**Tyr-Ile**

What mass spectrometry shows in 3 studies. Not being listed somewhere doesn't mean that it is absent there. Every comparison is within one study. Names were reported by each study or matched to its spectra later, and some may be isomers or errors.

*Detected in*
• jejunum lumen (Homo sapiens)	1 study
• intestinal lumen (Homo sapiens)	1 study
• stool (Homo sapiens)	1 study
• cecal contents (Mus musculus)	1 study
• cecal contents (Mus musculus with Eggerthella lenta)	1 study
• large intestine contents (Mus musculus)	1 study
• large intestine contents (Mus musculus with Eggerthella lenta)	1 study
• small intestine contents (Mus musculus)	1 study
• small intestine contents (Mus musculus with Eggerthella lenta)	1 study